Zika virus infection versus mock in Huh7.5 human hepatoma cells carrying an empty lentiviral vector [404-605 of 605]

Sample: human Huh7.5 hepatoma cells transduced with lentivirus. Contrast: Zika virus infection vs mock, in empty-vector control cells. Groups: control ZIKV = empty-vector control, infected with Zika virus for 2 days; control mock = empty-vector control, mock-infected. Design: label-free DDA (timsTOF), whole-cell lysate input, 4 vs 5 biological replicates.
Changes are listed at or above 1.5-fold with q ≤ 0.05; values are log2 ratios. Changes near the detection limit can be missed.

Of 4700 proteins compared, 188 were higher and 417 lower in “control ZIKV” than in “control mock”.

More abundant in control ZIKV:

| Symbol | Accession | Description | Log2 fold change | Same direction in |
| --- | --- | --- | --- | --- |
| RPLP2 | P05387 | Large ribosomal subunit protein P2 | +0.8 | 4/4 |
| LDHA | P00338 | L-lactate dehydrogenase A chain | +0.7 | 4/4 |
| RNPS1 | Q15287 | RNA-binding protein with serine-rich domain 1 | +0.7 | 4/4 |
| FLNB | O75369 | Filamin-B | +0.7 | 4/4 |
| TM9SF1 | O15321 | Transmembrane 9 superfamily member 1 | +0.7 | 4/4 |
| AKR7A2 | O43488 | Aflatoxin B1 aldehyde reductase member 2 | +0.7 | 4/4 |
| PRRC1 | Q96M27 | Protein PRRC1 | +0.7 | 4/4 |
| LIN28B | Q6ZN17 | Protein lin-28 homolog B | +0.7 | 4/4 |
| CLIP1 | P30622 | CAP-Gly domain-containing linker protein 1 | +0.7 | 4/4 |
| VIM | P08670 | Vimentin | +0.7 | 4/4 |
| CKB | P12277 | Creatine kinase B-type | +0.7 | 4/4 |
| SF3B6 | Q9Y3B4 | Splicing factor 3B subunit 6 | +0.7 | 4/4 |
| PRKACB | P22694 | cAMP-dependent protein kinase catalytic subunit beta | +0.7 | 4/4 |
| EZR | P15311 | Ezrin | +0.7 | 4/4 |
| RPS28 | P62857 | Small ribosomal subunit protein eS28 | +0.7 | 4/4 |
| ACTN4 | O43707 | Alpha-actinin-4 | +0.7 | 4/4 |
| LSM12 | Q3MHD2 | Protein LSM12 | +0.7 | 4/4 |
| PRDX3 | P30048 | Thioredoxin-dependent peroxide reductase, mitochondrial | +0.7 | 4/4 |
| COASY | Q13057 | Bifunctional coenzyme A synthase | +0.7 | 4/4 |
| NDRG1 | Q92597 | Protein NDRG1 | +0.7 | 4/4 |
| IDE | P14735 | Insulin-degrading enzyme | +0.7 | 4/4 |
| HSPA4 | P34932 | Heat shock 70 kDa protein 4 | +0.7 | 4/4 |
| HSD17B11 | Q8NBQ5 | Estradiol 17-beta-dehydrogenase 11 | +0.7 | 4/4 |
| SRP72 | O76094 | Signal recognition particle subunit SRP72 | +0.7 | 4/4 |
| ACTG1 | P63261 | Actin, cytoplasmic 2 | +0.7 | 4/4 |
| RPL7 | P18124 | Large ribosomal subunit protein uL30 | +0.6 | 4/4 |
| RIDA | P52758 | 2-iminobutanoate/2-iminopropanoate deaminase | +0.6 | 4/4 |
| RRS1 | Q15050 | Ribosome biogenesis regulatory protein homolog | +0.6 | 4/4 |
| RPS16 | P62249 | Small ribosomal subunit protein uS9 | +0.6 | 4/4 |
| DNPEP | Q9ULA0 | Aspartyl aminopeptidase | +0.6 | 4/4 |
| RPL18 | Q07020 | Large ribosomal subunit protein eL18 | +0.6 | 4/4 |
| EIF2S2 | P20042 | Eukaryotic translation initiation factor 2 subunit 2 | +0.6 | 4/4 |
| HSPE1-MOB4 | S4R3N1 | 10 kDa heat shock protein, mitochondrial | +0.6 | 4/4 |

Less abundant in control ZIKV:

| Gene | Accession | Protein | Log2 fold change | Same direction in |
| --- | --- | --- | --- | --- |
| TRUB1 | Q8WWH5 | Pseudouridylate synthase TRUB1 | -1.3 | 4/4 |
| KLHL7 | Q8IXQ5 | Kelch-like protein 7 | -1.3 | 4/4 |
| SORT1 | Q99523 | Sortilin | -1.3 | 4/4 |
| FASTKD2 | Q9NYY8 | FAST kinase domain-containing protein 2, mitochondrial | -1.3 | 4/4 |
| POLR2C | P19387 | DNA-directed RNA polymerase II subunit RPB3 | -1.3 | 4/4 |
| TMEM68 | Q96MH6 | DGAT1/2-independent enzyme synthesizing storage lipids | -1.3 | 4/4 |
| SENP3 | Q9H4L4 | Sentrin-specific protease 3 | -1.3 | 4/4 |
| POLG2 | Q9UHN1 | DNA polymerase subunit gamma-2 | -1.3 | 4/4 |
| INSR | P06213 | Insulin receptor | -1.3 | 4/4 |
| MED28 | Q9H204 | Mediator of RNA polymerase II transcription subunit 28 | -1.3 | 2/2 |
| VIRMA | Q69YN4 | Protein virilizer homolog | -1.3 | 4/4 |
| NCOR1 | O75376 | Nuclear receptor corepressor 1 | -1.3 | 4/4 |
| EXTL2 | Q9UBQ6 | Exostosin-like 2 | -1.3 | 4/4 |
| DMAC2 | Q9NW81 | Distal membrane-arm assembly complex protein 2 | -1.3 | 3/3 |
| POFUT2 | Q9Y2G5 | GDP-fucose protein O-fucosyltransferase 2 | -1.3 | 4/4 |
| KIF1B | O60333 | Kinesin-like protein KIF1B | -1.3 | 4/4 |
| NOP53 | Q9NZM5 | Ribosome biogenesis protein NOP53 | -1.2 | 3/3 |
| YEATS4 | O95619 | YEATS domain-containing protein 4 | -1.2 | 4/4 |
| C12orf57 | Q99622 | Protein C10 | -1.2 | 4/4 |
| SPAG7 | O75391 | Sperm-associated antigen 7 | -1.2 | 3/3 |
| SEMA4G | Q9NTN9 | Semaphorin-4G | -1.2 | 4/4 |
| PTPRK | Q15262 | Receptor-type tyrosine-protein phosphatase kappa | -1.2 | 4/4 |
| NR2F6 | P10588 | Nuclear receptor subfamily 2 group F member 6 | -1.2 | 4/4 |
| NAT14 | Q8WUY8 | Probable N-acetyltransferase 14 | -1.2 | 4/4 |
| ACTR5 | Q9H9F9 | Actin-related protein 5 | -1.2 | 3/3 |
| MYO18A | Q92614 | Unconventional myosin-XVIIIa | -1.2 | 4/4 |
| DNAJC25 | Q9H1X3 | DnaJ homolog subfamily C member 25 | -1.2 | 4/4 |
| RBM19 | Q9Y4C8 | Probable RNA-binding protein 19 | -1.2 | 4/4 |
| PLOD3 | O60568 | Multifunctional procollagen lysine hydroxylase and glycosyltransferase LH3 | -1.2 | 4/4 |
| ERH | P84090 | Enhancer of rudimentary homolog | -1.2 | 4/4 |
| SBF1 | O95248 | Myotubularin-related protein 5 | -1.2 | 4/4 |
| TLE3 | Q04726 | Transducin-like enhancer protein 3 | -1.2 | 4/4 |
| SELENOO | Q9BVL4 | Protein adenylyltransferase SelO, mitochondrial | -1.2 | 3/3 |
| SLC29A1 | Q99808 | Equilibrative nucleoside transporter 1 | -1.2 | 4/4 |
| MICU1 | Q9BPX6 | Calcium uptake protein 1, mitochondrial | -1.2 | 3/3 |
| MZT2B/MZT2A | Q6NZ67 | Mitotic-spindle organizing protein 2B | -1.2 | 2/2 |
| NAF1 | Q96HR8 | H/ACA ribonucleoprotein complex non-core subunit NAF1 | -1.2 | 4/4 |
| ASGR1 | P07306 | Asialoglycoprotein receptor 1 | -1.2 | 4/4 |
| PIK3R4 | Q99570 | Phosphoinositide 3-kinase regulatory subunit 4 | -1.2 | 4/4 |
| NUP35 | Q8NFH5 | Nucleoporin NUP35 | -1.2 | 4/4 |
| PPP2R1B | P30154 | Serine/threonine-protein phosphatase 2A 65 kDa regulatory subunit A beta isoform | -1.2 | 4/4 |
| BEND3 | Q5T5X7 | BEN domain-containing protein 3 | -1.2 | 4/4 |
| GABARAP/GABARAPL1 | O95166 | Gamma-aminobutyric acid receptor-associated protein | -1.2 | 4/4 |
| PREPL | Q4J6C6 | Prolyl endopeptidase-like | -1.2 | 4/4 |
| BRD8 | Q9H0E9 | Bromodomain-containing protein 8 | -1.2 | 4/4 |
| MINPP1 | Q9UNW1 | Multiple inositol polyphosphate phosphatase 1 | -1.2 | 4/4 |
| UTP18 | Q9Y5J1 | U3 small nucleolar RNA-associated protein 18 homolog | -1.2 | 4/4 |
| NDUFA6 | P56556 | NADH dehydrogenase [ubiquinone] 1 alpha subcomplex subunit 6 | -1.1 | 4/4 |
| TFB2M | Q9H5Q4 | Dimethyladenosine transferase 2, mitochondrial | -1.1 | 4/4 |
| RAB11FIP1 | Q6WKZ4 | Rab11 family-interacting protein 1 | -1.1 | 4/4 |
| MED15 | Q96RN5 | Mediator of RNA polymerase II transcription subunit 15 | -1.1 | 4/4 |
| FOXK2 | Q01167 | Forkhead box protein K2 | -1.1 | 4/4 |
| ERBIN | Q96RT1 | Erbin | -1.1 | 4/4 |
| POLR2J/POLR2J2 | P52435 | DNA-directed RNA polymerase II subunit RPB11-a | -1.1 | 4/4 |
| MED8 | Q96G25 | Mediator of RNA polymerase II transcription subunit 8 | -1.1 | 2/2 |
| FKBP9 | O95302 | Peptidyl-prolyl cis-trans isomerase FKBP9 | -1.1 | 4/4 |
| SCRIB | Q14160 | Protein scribble homolog | -1.1 | 4/4 |
| MMP15 | P51511 | Matrix metalloproteinase-15 | -1.1 | 4/4 |
| MRM3 | Q9HC36 | rRNA methyltransferase 3, mitochondrial | -1.1 | 4/4 |
| ANAPC2 | Q9UJX6 | Anaphase-promoting complex subunit 2 | -1.1 | 4/4 |
| SUZ12 | Q15022 | Polycomb protein SUZ12 | -1.1 | 3/3 |
| POLD1 | P28340 | DNA polymerase delta catalytic subunit | -1.1 | 4/4 |
| PLCB1 | Q9NQ66 | 1-phosphatidylinositol 4,5-bisphosphate phosphodiesterase beta-1 | -1.1 | 3/3 |
| EPB41L5 | Q9HCM4 | Band 4.1-like protein 5 | -1.1 | 4/4 |
| MAN1B1 | Q9UKM7 | Endoplasmic reticulum mannosyl-oligosaccharide 1,2-alpha-mannosidase | -1.1 | 4/4 |
| RPUSD2 | Q8IZ73 | Pseudouridylate synthase RPUSD2 | -1.1 | 4/4 |
| PROX1 | Q92786 | Prospero homeobox protein 1 | -1.1 | 4/4 |
| BUD31 | P41223 | Protein BUD31 homolog | -1.1 | 4/4 |
| DUS2 | Q9NX74 | tRNA-dihydrouridine(20) synthase [NAD(P)+]-like | -1.1 | 4/4 |
| PRPF38A | Q8NAV1 | Pre-mRNA-splicing factor 38A | -1.1 | 4/4 |
| ST6GAL1 | P15907 | Beta-galactoside alpha-2,6-sialyltransferase 1 | -1.1 | 4/4 |
| PON2 | Q15165 | Serum paraoxonase/arylesterase 2 | -1.1 | 4/4 |
| MDN1 | Q9NU22 | Midasin | -1.1 | 4/4 |
| PLXNA1 | Q9UIW2 | Plexin-A1 | -1.1 | 4/4 |
| ATG9A | Q7Z3C6 | Autophagy-related protein 9A | -1.1 | 4/4 |
| PPFIBP1 | Q86W92 | Liprin-beta-1 | -1.1 | 4/4 |
| DDX54 | Q8TDD1 | ATP-dependent RNA helicase DDX54 | -1.1 | 4/4 |
| NOL10 | Q9BSC4 | Nucleolar protein 10 | -1.0 | 4/4 |
| PI4KA | P42356 | Phosphatidylinositol 4-kinase alpha | -1.0 | 4/4 |
| NIPBL | Q6KC79 | Nipped-B-like protein | -1.0 | 4/4 |
| BLM | P54132 | RecQ-like DNA helicase BLM | -1.0 | 4/4 |
| CMC2 | Q9NRP2 | COX assembly mitochondrial protein 2 homolog | -1.0 | 3/3 |
| CTSC | P53634 | Dipeptidyl peptidase 1 | -1.0 | 4/4 |
| EIF1 | P41567 | Eukaryotic translation initiation factor 1 | -1.0 | 4/4 |
| HDAC1 | Q13547 | Histone deacetylase 1 | -1.0 | 4/4 |
| CMIP | Q8IY22 | C-Maf-inducing protein | -1.0 | 4/4 |
| PHC2 | Q8IXK0 | Polyhomeotic-like protein 2 | -1.0 | 4/4 |
| MED31 | Q9Y3C7 | Mediator of RNA polymerase II transcription subunit 31 | -1.0 | 3/3 |
| NDUFA2 | O43678 | NADH dehydrogenase [ubiquinone] 1 alpha subcomplex subunit 2 | -1.0 | 4/4 |
| P3H1 | Q32P28 | Prolyl 3-hydroxylase 1 | -1.0 | 4/4 |
| PIK3C2A | O00443 | Phosphatidylinositol 4-phosphate 3-kinase C2 domain-containing subunit alpha | -1.0 | 4/4 |
| NDUFA4 | O00483 | Cytochrome c oxidase subunit NDUFA4 | -1.0 | 4/4 |
| WTAP | Q15007 | Pre-mRNA-splicing regulator WTAP | -1.0 | 4/4 |
| RALY | Q9UKM9 | RNA-binding protein Raly | -1.0 | 4/4 |
| RBM15 | Q96T37 | RNA-binding protein 15 | -1.0 | 4/4 |
| GABARAPL2 | P60520 | Gamma-aminobutyric acid receptor-associated protein-like 2 | -1.0 | 4/4 |
| ADCY9 | O60503 | Adenylate cyclase type 9 | -1.0 | 4/4 |
| COA4 | Q9NYJ1 | Cytochrome c oxidase assembly factor 4 homolog, mitochondrial | -1.0 | 4/4 |
| PARD3 | Q8TEW0 | Partitioning defective 3 homolog | -1.0 | 4/4 |
| SLC39A7 | Q92504 | Zinc transporter SLC39A7 | -1.0 | 3/3 |
| DMAP1 | Q9NPF5 | DNA methyltransferase 1-associated protein 1 | -1.0 | 4/4 |
| FKBP10 | Q96AY3 | Peptidyl-prolyl cis-trans isomerase FKBP10 | -1.0 | 4/4 |
| TOP3A | Q13472 | DNA topoisomerase 3-alpha | -1.0 | 4/4 |
| DNMT1 | P26358 | DNA (cytosine-5)-methyltransferase 1 | -1.0 | 4/4 |
| STX18 | Q9P2W9 | Syntaxin-18 | -1.0 | 4/4 |
| GOLIM4 | O00461 | Golgi integral membrane protein 4 | -1.0 | 4/4 |
| COIL | P38432 | Coilin | -1.0 | 4/4 |
| METTL3 | Q86U44 | N(6)-adenosine-methyltransferase catalytic subunit METTL3 | -1.0 | 4/4 |
| POGLUT3 | Q7Z4H8 | Protein O-glucosyltransferase 3 | -1.0 | 4/4 |
| SAFB | Q15424 | Scaffold attachment factor B1 | -1.0 | 4/4 |
| NDUFV1 | P49821 | NADH dehydrogenase [ubiquinone] flavoprotein 1, mitochondrial | -0.9 | 4/4 |
| KIF2C | Q99661 | Kinesin-like protein KIF2C | -0.9 | 4/4 |
| CLCN3 | P51790 | H(+)/Cl(-) exchange transporter 3 | -0.9 | 4/4 |
| ZHX2 | Q9Y6X8 | Zinc fingers and homeoboxes protein 2 | -0.9 | 4/4 |
| RICTOR | Q6R327 | Rapamycin-insensitive companion of mTOR | -0.9 | 4/4 |
| POLR2G | P62487 | DNA-directed RNA polymerase II subunit RPB7 | -0.9 | 4/4 |
| SMARCA5 | O60264 | SWI/SNF-related matrix-associated actin-dependent regulator of chromatin subfamily A member 5 | -0.9 | 4/4 |
| ATRN | O75882 | Attractin | -0.9 | 4/4 |
| GTF3C1 | Q12789 | General transcription factor 3C polypeptide 1 | -0.9 | 4/4 |
| DDX5 | P17844 | Probable ATP-dependent RNA helicase DDX5 | -0.9 | 4/4 |
| CNPY3 | Q9BT09 | Protein canopy homolog 3 | -0.9 | 4/4 |
| ADAR | P55265 | Double-stranded RNA-specific adenosine deaminase | -0.9 | 4/4 |
| PTBP2 | Q9UKA9 | Polypyrimidine tract-binding protein 2 | -0.9 | 4/4 |
| NRCAM | Q92823 | Neuronal cell adhesion molecule | -0.9 | 4/4 |
| HIP1R | O75146 | Huntingtin-interacting protein 1-related protein | -0.9 | 4/4 |
| TMEM214 | Q6NUQ4 | Transmembrane protein 214 | -0.9 | 4/4 |
| SLC4A7 | Q9Y6M7 | Sodium bicarbonate cotransporter 3 | -0.9 | 4/4 |
| BAIAP2 | Q9UQB8 | BAR/IMD domain-containing adapter protein 2 | -0.9 | 4/4 |
| SNX17 | Q15036 | Sorting nexin-17 | -0.9 | 4/4 |
| P4HA2 | O15460 | Prolyl 4-hydroxylase subunit alpha-2 | -0.9 | 4/4 |
| MED14 | O60244 | Mediator of RNA polymerase II transcription subunit 14 | -0.9 | 4/4 |
| KPNA2 | P52292 | Importin subunit alpha-1 | -0.9 | 4/4 |
| IGSF1 | Q8N6C5 | Immunoglobulin superfamily member 1 | -0.9 | 4/4 |
| TCF25 | Q9BQ70 | Ribosome quality control complex subunit TCF25 | -0.9 | 4/4 |
| FKBP8 | Q14318 | Peptidyl-prolyl cis-trans isomerase FKBP8 | -0.9 | 4/4 |
| EP400 | Q96L91 | E1A-binding protein p400 | -0.8 | 4/4 |
| NPTN | Q9Y639 | Neuroplastin | -0.8 | 4/4 |
| ARID1A | O14497 | AT-rich interactive domain-containing protein 1A | -0.8 | 4/4 |
| ZNF281 | Q9Y2X9 | Zinc finger protein 281 | -0.8 | 3/3 |
| HMGCS1 | Q01581 | Hydroxymethylglutaryl-CoA synthase, cytoplasmic | -0.8 | 4/4 |
| TRRAP | Q9Y4A5 | Transformation/transcription domain-associated protein | -0.8 | 4/4 |
| PLA2G12B | Q9BX93 | Group XIIB secretory phospholipase A2-like protein | -0.8 | 4/4 |
| VPS52 | Q8N1B4 | Vacuolar protein sorting-associated protein 52 homolog | -0.8 | 4/4 |
| DDX50 | Q9BQ39 | ATP-dependent RNA helicase DDX50 | -0.8 | 4/4 |
| PI4KB | Q9UBF8 | Phosphatidylinositol 4-kinase beta | -0.8 | 4/4 |
| MFN1 | Q8IWA4 | Mitofusin-1 | -0.8 | 4/4 |
| DDX52 | Q9Y2R4 | Probable ATP-dependent RNA helicase DDX52 | -0.8 | 4/4 |
| ADGRG6 | Q86SQ4 | Adhesion G-protein coupled receptor G6 | -0.8 | 4/4 |
| GATAD2B | Q8WXI9 | Transcriptional repressor p66-beta | -0.8 | 4/4 |
| RFC3 | P40938 | Replication factor C subunit 3 | -0.8 | 4/4 |
| POLR2D | O15514 | DNA-directed RNA polymerase II subunit RPB4 | -0.8 | 4/4 |
| CHD4 | Q14839 | Chromodomain-helicase-DNA-binding protein 4 | -0.8 | 4/4 |
| MPZL1 | O95297 | Myelin protein zero-like protein 1 | -0.8 | 4/4 |
| SPCS2 | Q15005 | Signal peptidase complex subunit 2 | -0.8 | 4/4 |
| LIN7C | Q9NUP9 | Protein lin-7 homolog C | -0.8 | 4/4 |
| QPCTL | Q9NXS2 | Glutaminyl-peptide cyclotransferase-like protein | -0.8 | 4/4 |
| INTS7 | Q9NVH2 | Integrator complex subunit 7 | -0.8 | 4/4 |
| MTA1 | Q13330 | Metastasis-associated protein MTA1 | -0.7 | 4/4 |
| NENF | Q9UMX5 | Neudesin | -0.7 | 4/4 |
| WDR48 | Q8TAF3 | WD repeat-containing protein 48 | -0.7 | 4/4 |
| PLIN2 | Q99541 | Perilipin-2 | -0.7 | 4/4 |
| SIN3A | Q96ST3 | Paired amphipathic helix protein Sin3a | -0.7 | 4/4 |
| FOXK1 | P85037 | Forkhead box protein K1 | -0.7 | 4/4 |
| MED22 | Q15528 | Mediator of RNA polymerase II transcription subunit 22 | -0.7 | 4/4 |
| POLR2E | P19388 | DNA-directed RNA polymerases I, II, and III subunit RPABC1 | -0.7 | 4/4 |
| PTPRF | P10586 | Receptor-type tyrosine-protein phosphatase F | -0.7 | 4/4 |
| RBM4 | Q9BWF3 | RNA-binding protein 4 | -0.6 | 4/4 |
| PRRC2C | Q9Y520 | Protein PRRC2C | -0.6 | 4/4 |
| PROM1 | O43490 | Prominin-1 | -0.6 | 4/4 |